Homo sapiens CACNB4, Voltage-dependent L-type calcium channel subunit beta-4

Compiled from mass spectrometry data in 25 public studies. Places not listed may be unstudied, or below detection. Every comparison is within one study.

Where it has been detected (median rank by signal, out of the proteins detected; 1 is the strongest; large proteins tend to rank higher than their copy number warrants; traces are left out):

* prefrontal cortex — no. 1300 of 8500 (1 study)
* temporal cortex — no. 1100 of 5300 (1 study)
* temporal lobe — no. 1100 of 3800 (1 study)
* middle temporal gyrus — no. 1200 of 3200 (1 study)
* sensorimotor cortex — no. 1300 of 3200 (1 study)
* cerebral cortex — no. 1700 of 4700 (4 studies, 1400 to 2200)
* frontal cortex — no. 1700 of 4100 (3 studies, 1200 to 2100)
* white matter — no. 2200 of 6900 (1 study)
* brain — no. 1900 of 4300 (2 studies, 1800 to 1900)
* entorhinal cortex — no. 2000 of 4800 (1 study)
* perirhinal cortex — no. 2100 of 4900 (1 study)
* CA1 region of hippocampus — no. 2200 of 5300 (1 study)
* occipital cortex — no. 2000 of 3800 (1 study)
* cerebellum — no. 1900 of 3700 (5 studies, 1600 to 2500)
* substantia nigra — no. 2400 of 5000 (2 studies, 2200 to 2600)
* premotor cortex — no. 2100 of 3700 (1 study)
* hippocampus — no. 2600 of 4200 (3 studies, 1400 to 2700)
* dentate gyrus — no. 2800 of 4900 (1 study)

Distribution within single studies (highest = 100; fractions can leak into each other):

* SEM cells 100, CCRF-HSB-2 cells 58, Kasumi-2 cells 51, CCRF-SB cells 41, down to Kasumi-9 cells 15

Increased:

* human Ff-I01 iPSCs differentiated into hepatocyte-like cells in 2D culture | day 4 of differentiation vs day 0 iPSCs | 2.7× (n=2)
* human Ff-I01 iPSCs differentiated into hepatocyte-like cells in 2D culture | day 7 of differentiation vs day 0 iPSCs | 2.5× (n=3)
* human Ff-I01 iPSCs differentiated into hepatocyte-like cells in 2D culture | day 9 of differentiation vs day 0 iPSCs | 2.4× (n=3)
* human Ff-I01 iPSCs differentiated into hepatocyte-like cells in 2D culture | day 11 of differentiation vs day 0 iPSCs | 1.7× (n=3); this study has 2 more such comparisons

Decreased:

* human SEM B-cell acute lymphoblastic leukemia cells carrying an auxin-inducible degron on CTCF | CTCF degradation by IAA (24 h) vs untreated | 1.5× (n=3)
* human SEM B-cell acute lymphoblastic leukemia cells carrying an auxin-inducible degron on CTCF | CTCF degradation by IAA (48 h) vs untreated | 1.5× (n=3)

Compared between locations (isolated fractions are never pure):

* cortical brain tissue of healthy adult humans | isolated cerebral vessels vs bulk cortical tissue | 3.7× lower (n=4)